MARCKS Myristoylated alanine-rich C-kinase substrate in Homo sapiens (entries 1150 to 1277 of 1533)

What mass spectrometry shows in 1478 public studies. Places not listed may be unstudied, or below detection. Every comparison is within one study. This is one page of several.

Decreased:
- human neocortex-derived neuroepithelial stem cell cultures | 60 days of differentiation vs undifferentiated stem cells | 3.3× (n=3)
- adipocytes differentiated in culture from stromal vascular fraction cells of human subcutaneous adipose tissue | rosiglitazone vs solvent control | 4× (n=7)
- human H9 embryonic stem cells grown on Matrigel after passage on mouse feeder fibroblasts | DAP5 shRNA knockdown vs non-targeting shRNA | 2.2× (n=4)
- primary normal human epidermal keratinocytes (NHEK) expanded in culture | UVA irradiation (7 days) vs unirradiated | 1.9× (n=3)
- laser-microdissected epithelial cells from human fallopian tube lesions and high-grade serous carcinoma | STIL vs FOXJ1-negative epithelium | 2.4× (n=8)
- laser-microdissected epithelial cells from human fallopian tube lesions and high-grade serous carcinoma | invasive carcinoma vs FOXJ1-negative epithelium | 2.5× (n=6)
- human GSC456 glioblastoma stem cells | YRDC knockdown vs control knockdown, both in high threonine medium | 1.4× (n=4)
- human HCT116 colorectal cancer cells | BRG1 knockout after 8 months vs early time point | 1.9× (n=2)
- human HEK293T cells | POMGNT1 knockout vs wild type | 2.8× (n=5)
- human HEK293T cells | NDUFB10 knockout vs wild type | 1.5× (n=3)
- human HFF-1 foreskin fibroblasts | HCMV infection (48 h) vs mock, in wild-type cells | 2× (n=4)
- human HFF-1 foreskin fibroblasts | HCMV infection (72 h) vs mock, in wild-type cells | 2.5× (n=4)
- human HFF-1 foreskin fibroblasts | HCMV infection (48 h) vs mock, in ZAP knockout cells | 2.3× (n=4)
- human HFF-1 foreskin fibroblasts | HCMV infection (72 h) vs mock, in ZAP knockout cells | 2.9× (n=4)
- human HL-60 acute myeloid leukemia cells | venetoclax-azacitidine resistant subline vs parental | 2.8× (n=4)
- human hTERT RPE-1 retinal pigment epithelial cells | ionizing radiation-induced senescence vs proliferating cells | 1.7× (n=4)
- human Huh7 cells | 10 µM DUBTAC A1 (48 h) vs DMSO | 4.1× (n=3)
- human IMR-32 neuroblastoma cells stably transduced with shRNA lentivirus | PHLDA1 silencing vs control shRNA | 1.6× (n=5)
- NP-40-soluble fraction of human IMR90 lung fibroblasts | replicative senescent vs proliferative, both ATP-supplemented | 1.5× (n=4)
- proliferative early-passage human IMR90 lung fibroblasts | Inflachromene (5 days) vs untreated | 2.4× (n=3)
- small extracellular vesicles from the supernatant of human iPSC-derived astrocytes | JC polyomavirus infection (day 14) vs mock infection | 1.6× (n=4)
- small extracellular vesicles from the supernatant of human iPSC-derived astrocytes | JC polyomavirus infection (day 21) vs mock infection | 1.9× (n=4)
- small extracellular vesicles from the supernatant of human iPSC-derived astrocytes | JC polyomavirus infection (day 28) vs mock infection | 1.9× (n=4)
- human induced pluripotent stem cells differentiated into keratinocytes in culture | day 17 of differentiation vs day 0 | 1.9× (n=5)
- human Ff-I01 iPSCs differentiated into hepatocyte-like cells in 2D culture | day 7 of differentiation vs day 0 iPSCs | 1.9× (n=3)
- human K029A melanoma cells | chronic BRAF-inhibitor resistant vs parental, both DMSO-treated | 8.1× (n=3)
- human K029A melanoma cells | pitavastatin plus GGPP vs pitavastatin alone, in BRAF-inhibitor resistant cells | 1.5× (n=3)
- lysosomes isolated by Lyso-IP from human K562 CRISPRi cells (total lysosomal extract) | ATP6V1E1 knockdown vs non-targeting control | 1.8× (n=3)
- human KGN granulosa tumor cells | 50 µM forskolin (24 h) vs ethanol solvent control | 1.6× (n=3)
- immortalized human KM155C25 skeletal muscle satellite cells | differentiation day 3 (72 h) vs proliferating myoblasts (day -1) | 1.4× (n=3)
- immortalized human KM155C25 skeletal muscle satellite cells | differentiation day 4 (96 h) vs proliferating myoblasts (day -1) | 1.7× (n=3)
- fresh-frozen tumour tissue from patients with liver or bile duct cancers | hepatocellular carcinoma vs intrahepatic cholangiocarcinoma on normal liver | 2.5× (n=6)
- human LNCaP prostate cancer cells vs human RWPE-1 benign prostate epithelial cells | LNCaP prostate cancer cells vs benign RWPE-1 cells, both in MEM | 5.1× (n=3)
- airway cells laser-microdissected from human lung tissue sections | fibrotic uninvolved airways vs non-fibrotic control airways | 2.3× (n=6)
- airway cells laser-microdissected from human lung tissue sections | fibrotic honeycomb airways vs non-fibrotic control airways | 2.8× (n=6)
- human MCF7 breast cancer cells | tamoxifen-resistant (TAMR) vs parental, both serum-starved and unstimulated | 3.6× (n=3)
- human MCF7 breast cancer cells | tamoxifen-resistant (TAMR) cells with 4-hydroxytamoxifen vs parental cells in normal medium | 3.2× (n=3)
- human MDA-MB-231 breast cancer cells | NEDD4 siRNA knockdown vs control siRNA | 1.5× (n=3)
- human MDA-MB-231 triple-negative breast cancer cells | TR-57 (150 nM, 48 h) vs DMSO vehicle | 1.6× (n=11)
- WHO grade I meningioma tumour tissue from patients | formalin-fixed paraffin-embedded vs fresh frozen preservation | 1.8× (n=8)
- human MM1.S multiple myeloma cells | dexamethasone plus spironolactone 10 µM vs solvent control | 1.7× (n=4)
- surface proteins of human monocyte-derived macrophages differentiated in culture from CD14+ blood monocytes | interleukin-4 (M2a polarisation) vs M-CSF-only control | 4.9× (n=2)
- monocyte-derived myeloid cells from healthy human blood donors | CAF-induced MDSC vs immature dendritic cells | 3.7× (n=3)
- primary human myotubes differentiated in culture from skeletal muscle myoblasts in serum-free medium | day 10 vs day 1 of differentiation, without IGF1 | 1.5× (n=4)
- primary human myotubes differentiated in culture from skeletal muscle myoblasts in serum-free medium | day 10 vs day 1 of differentiation, with IGF1 | 1.8× (n=4)
- human NCI-H510 small cell lung cancer cells with doxycycline-inducible ONECUT2 | ONECUT2 induction with doxycycline vs uninduced | 1.6× (n=4)
- human OE33 oesophageal adenocarcinoma cells | radioresistant OE33R vs parental radiosensitive OE33P | 2.8× (n=4)
- membrane proteins enriched by Triton X-114 phase separation from human P493-6 cells | 100 nM IMP1088 for 18 h vs DMSO | 2.9× (n=4)
- formalin-fixed paraffin-embedded pancreas tissue from people | acinar cell carcinoma vs normal | 1.7× (n=9)
- human pancreatic ductal adenocarcinoma cells | sotorasib (3 days) vs DMSO | 1.5× (n=3)
- conditioned medium of human pancreatic stellate cells | SHP099 vs DMSO | 1.8× (n=3)
- human PaTu-8902 pancreatic cancer cells | 500 nM brequinar (7 days) vs DMSO | 1.7× (n=3)
- human PC3 prostate cancer cells vs human RWPE-1 benign prostate epithelial cells | PC3 prostate cancer cells vs benign RWPE-1 cells, both in MEM | 3.2× (n=3)
- human RKO colon carcinoma cells | vemurafenib-resistant vs vemurafenib-sensitive parental cells | 2.1× (n=7)
- human RWPE-1 benign prostate epithelial cells | KSFM vs MEM culture medium in RWPE-1 cells | 2× (n=3)
- in vitro differentiated human SGBS adipocytes | 10 µM TBBPS vs DMSO (4 days) | 2× (n=4)
- in vitro differentiated human SGBS adipocytes | 10 µM TCBPS vs DMSO (4 days) | 2× (n=4)
- in vitro differentiated human SGBS adipocytes | rosiglitazone vs DMSO (8 days) | 1.7× (n=3)
- in vitro differentiated human SGBS adipocytes | 10 µM TBBPS vs DMSO (8 days) | 2.3× (n=4)
- in vitro differentiated human SGBS adipocytes | 10 µM TCBPS vs DMSO (8 days) | 2.6× (n=4)
- human SH-SY5Y neuroblastoma cells | retinoic acid (7 days) vs vehicle | 1.5× (n=3)
- human SH-SY5Y neuroblastoma cells | retinoic acid then retinoic acid plus TPA in 10% FBS for 6 days vs undifferentiated | 1.5× (n=3)
- full-thickness skin biopsies from leg wounds of healthy older adults | 2 days after wounding vs 1 day after wounding | 1.8× (n=14)
- formalin-fixed paraffin-embedded soft tissue sarcoma tumours from patients | leiomyosarcoma vs undifferentiated pleomorphic sarcoma | 2.1× (n=10)
- human SW620 colorectal adenocarcinoma cells vs human SW480 colorectal adenocarcinoma cells | SW620 vs SW480 cells | 1.5× (n=3)
- PMA-differentiated human THP-1 macrophages | M2-like polarization (IL-4 + IL-13) vs M0 macrophages | 1.6× (n=3)
- human U1 promonocytic cells latently infected with HIV-1 | prostratin vs untreated | 1.4× (n=3)
- human U1 promonocytic cells latently infected with HIV-1 | DON vs untreated | 1.4× (n=3)
- human U937 promonocytic cells | DON vs untreated | 1.9× (n=3)
- human U937 promonocytic cells | DON plus prostratin vs untreated | 1.8× (n=3)
- tissue-engineered human veins | reconditioning with whole blood vs decellularized | 1.4× (n=15)
- human WERI-RB1 retinoblastoma cells | etoposide-resistant WERI-ETOR vs parental WERI-RB1 | 1.8× (n=5)

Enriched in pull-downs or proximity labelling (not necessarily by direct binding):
- PhastID proximity-labeling streptavidin pull-downs from human A549 cells | wild-type KRAS PhastID pull-down vs no-bait control | 34× (n=3)
- PhastID proximity-labeling streptavidin pull-downs from human A549 cells | KRAS G12C PhastID pull-down vs no-bait control | 38× (n=3)
- PhastID proximity-labeling streptavidin pull-downs from human A549 cells | KRAS G12D PhastID pull-down vs no-bait control | 28× (n=3)
- PhastID proximity-labeling streptavidin pull-downs from human A549 cells | KRAS G12V PhastID pull-down vs no-bait control | 7.5× (n=3)
- extracellular vesicles from primary human adipose-derived stem/stromal cells cultured in serum-free medium vs conditioned medium of primary human adipose-derived stem/stromal cells cultured in serum-free medium | extracellular vesicles vs conditioned medium | 6.9× (n=3)
- streptavidin pull-downs of biotinylated proteins from human cells expressing APEX constructs | APEX-KCNK3 pull-down vs YFP or empty-vector control | quantified only in APEX-KCNK3 (n=3)
- extracellular vesicles from primary human dermal fibroblasts cultured in serum-free medium vs conditioned medium of primary human dermal fibroblasts cultured in serum-free medium | extracellular vesicles vs conditioned medium | 3.4× (n=3)
- immunoprecipitates from human embryonic stem cells | anti-RBPMS pull-down vs IgG control | quantified only in RBPMS IP (n=3)
- GFP-Trap pull-downs from the cytosolic fraction of human Hap1 cells | STG-p62 pull-down vs p62 knockout pull-down | 4.3× (n=3)
- GFP-Trap pull-downs from the membranous fraction of human Hap1 cells | STG-p62 pull-down vs p62 knockout pull-down | 2.2× (n=3)
- BirA*-FLAG bait BioID streptavidin pull-downs from human Flp-In T-REx 293 cells | Kir2.1 wild-type BioID vs transmembrane control BioID | 11× (n=3)
- anti-HA pull-downs from human HEK293 cells | P44L HA-N-MYC pull-down vs control pull-down | 2× (n=2)
- streptavidin pull-downs of biotinylated proteins from human HEK293 Flp-In T-REx cells expressing FLAG-TurboID constructs | RNPS1 C-terminal deletion-TurboID vs NLS-TurboID control | quantified only in RNPS1 DelC (n=4)
- streptavidin pull-downs of biotinylated proteins from human HEK293 Flp-In T-REx cells expressing FLAG-TurboID constructs | RNPS1 RRM-TurboID vs NLS-TurboID control | quantified only in RNPS1 RRM (n=4)
- streptavidin pull-downs of biotinylated proteins from human HEK293 cells | TurboID-CFTR WT pull-down vs non-transfected cells | quantified only in TurboID-CFTR WT (n=4)
- streptavidin pull-downs of miniTurbo proximity labelling in human Flp-In T-REx 293 cells | LYN-miniTurbo pull-down vs GFP-miniTurbo, both DMSO | 4.2× (n=3)
- anti-FLAG pull-downs of mitochondria from human HEK293 Flp-In T-REx cells | FLAG-TOM20 pull-down vs control pull-down | 4.6× (n=4)
- acyl-biotin exchange streptavidin pull-downs from human HEK293 cells | hydroxylamine-treated (S-palmitoylated protein enrichment) vs no hydroxylamine control | quantified only in hydroxylamine (n=4)
- streptavidin pull-downs of biotinylated proteins from human Flp-In T-REx 293 cells expressing TurboID fusions | TurboID-TMEM192 vs cytosolic TurboID-NES, both after starvation and replenishment | 4.1× (n=3)
- human HEK293T cells, nucleus proximity-labeling samples | BmTyr with Cu labeling vs untransfected | 3.7× (n=3)
- human 293T cells | organic solvent extraction of cross-linked nucleic acid-protein complexes vs total cell lysate | 22× (n=3)
- Virotrap anti-FLAG pull-downs of particles from human HEK293T cells | full-length NTR protein bait vs eDHFR control bait | 2.5× (n=3)
- Virotrap anti-FLAG pull-downs of particles from human HEK293T cells | NTR proteoform bait vs eDHFR control bait | 2.3× (n=3)
- NeutrAvidin pull-downs of clicked lipid-probe-labelled proteins from human HEK293T cells | YnPal probe vs palmitic acid control | 4.1× (n=2)
- neutravidin pull-downs of biotinylated proteins from human Flp-In T-REx HEK293T cells with inducible NS4B-APEX2 | NS4B-APEX2 induced with doxycycline vs mock | 2.3× (n=3)
- streptavidin pull-downs of biotinylated proteins from human MAPT-knockout iPSC-derived glutamatergic neurons | BirA-0N4R-Tau vs BirA alone | quantified only in BirA-0N4R (n=3)
- streptavidin pull-downs from a human pancreatic cell line (KP4, Suit-2 or h6c7) expressing BirA* constructs | BirA*-KRasG12V pull-down vs BirA* alone, cells on plastic dishes | quantified only in KRas plastic (n=3)
- streptavidin pull-downs from human SH-SY5Y cells stably expressing myc-APEX2-CCNF | APEX2-CCNF biotinylation with biotin-phenol vs without biotin-phenol | quantified only in with biotin-phenol (n=3)
- streptavidin pull-downs of biotin-phenol-labeled proteins from human UW228 medulloblastoma cells expressing FRS2 fusions | FRS2-APEX2 pull-down vs FRS2-mNeonGreen no-APEX control, in serum-free medium | 18× (n=3)

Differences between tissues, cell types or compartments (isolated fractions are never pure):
- Homo sapiens | embryonal carcinoma cells vs foreskin fibroblasts | 4.1× lower (n=3)
- Homo sapiens extracellular vesicles | adipocyte-fraction EVs vs stromal vascular fraction EVs | 2.6× lower (n=11)
- Homo sapiens | primary adipocytes vs stromal vascular fraction | 2.3× lower (n=7)
- Homo sapiens ascites | EV-rich SEC fraction vs bulk protein SEC fraction | 9.9× higher (n=12)
- extracellular vesicles isolated by density gradient from postmortem brain tissue of individuals with Alzheimer's disease | density fraction 4 (endo-lysosomal-enriched EVs) vs fraction 1 (plasma membrane-enriched EVs) | 2.8× lower (n=8)
- extracellular vesicles isolated by density gradient from postmortem brain tissue of individuals with Alzheimer's disease | density fraction 7 (mitochondria-enriched EVs) vs fraction 4 (endo-lysosomal-enriched EVs) | 2.9× lower (n=8)
- extracellular vesicles isolated by density gradient from postmortem brain tissue of individuals with Alzheimer's disease | density fraction 8 vs fraction 1 | 12× lower (n=5)
- archival FFPE triple-negative breast cancer tissue, laser-microdissected cellular neighborhoods | immune-enriched vs tumor-enriched cellular neighborhood | 3× higher (n=4)
- Homo sapiens culture medium | CAF secretome vs colorectal cancer cell secretome | 1.8× higher (n=9)
- Homo sapiens cardiac progenitor cells extracellular vesicles | P1 subpopulation vs unfractionated bulk sEVs | 6.2× higher (n=4)
- Homo sapiens cardiac progenitor cells extracellular vesicles | P2 subpopulation vs unfractionated bulk sEVs | 12× lower (n=4)
- Homo sapiens cardiac progenitor cells extracellular vesicles | P3 subpopulation vs unfractionated bulk sEVs | 17× lower (n=4)
- small extracellular vesicles from human cardiac progenitor cell cultures, SEC-separated | P1 vs P2 subpopulation | 77× higher (n=4)
- Homo sapiens | CD8+ T cells vs B cells | quantified only in B cells (n=4)
- cortical brain tissue of healthy adult humans | isolated cerebral vessels vs bulk cortical tissue | 6.8× lower (n=4)
- microdissected layers of human developing neocortex | cortical plate vs ventricular zone | 2.2× lower (n=4, technical repeats)
- Homo sapiens cultured cells | nucleus vs cytoplasm in mock-infected cells | 3× lower (n=4)
- Homo sapiens | embryonic stem cells vs foreskin fibroblasts | 2.6× lower (n=3)
- laser-capture microdissected formalin-fixed lung tissue from humans | epithelium overlying fibroblastic foci vs IPF alveoli | 2.9× lower (n=11)
- Homo sapiens | fibroblasts vs embryonic stem cells | 2.4× higher (n=3)
- laser-capture microdissected formalin-fixed lung tissue from humans | fibroblastic foci vs IPF alveoli | 5.2× higher (n=12)
- Homo sapiens | fibroblasts vs iPSCs | 5× higher (n=3)
- Homo sapiens | foreskin fibroblasts vs H9 embryonic stem cells | 1.3× higher (n=3)
- Homo sapiens | foreskin fibroblasts vs HS980 embryonic stem cells | 1.5× higher (n=3)
- Homo sapiens foreskin fibroblasts | nuclear vs cytoplasmic fraction, mock-infected | 8× lower (n=3)
- Homo sapiens | immortalized HCMEC/D3 cells vs primary HBMVEC | 3.3× lower (n=3)
- Homo sapiens HEK293F cells | nuclear fraction vs cytoplasmic fraction | 7.6× lower (n=4)